FNBP1L – Formin-binding protein 1-like, Canis lupus [A0A8C0N1Z9]

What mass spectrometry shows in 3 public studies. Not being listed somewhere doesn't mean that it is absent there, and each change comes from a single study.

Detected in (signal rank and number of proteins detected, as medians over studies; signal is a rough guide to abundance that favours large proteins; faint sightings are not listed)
endothelial colony-forming cells  no. 3300 of 7200 (1 study)

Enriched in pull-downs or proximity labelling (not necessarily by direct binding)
BirA*-Afadin fusions vs BirA* alone, in streptavidin pull-downs of biotinylated proteins from MDCK T23 cells: quantified only in Afadin BioID (n=2)
Pals1-APEX2-EGFP with H2O2 (0 min) vs no-peroxide control, in streptavidin pull-downs of APEX2 proximity-labelled proteins from MDCK-II cells: quantified only in Pals1 0 min (n=3)